## At1g48440 – Endoplasmic reticulum transmembrane protein in Arabidopsis thaliana [AT1G48440]

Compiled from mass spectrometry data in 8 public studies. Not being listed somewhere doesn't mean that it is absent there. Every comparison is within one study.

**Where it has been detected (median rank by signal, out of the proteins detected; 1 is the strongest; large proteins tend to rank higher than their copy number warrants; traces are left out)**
seed: rank 1100 of 7800 (1 study)
dry seed: rank 990 of 2800 (1 study)
cell suspension culture: rank 2200 of 4800 (1 study)
rosette: rank 2500 of 4600 (2 studies, 2100 to 2800)
seedling: rank 2800 of 5200 (2 studies, 2300 to 3300)

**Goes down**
Arabidopsis thaliana Col-0 plants; carbon starvation vs control with carbon: 1.8x (n=4)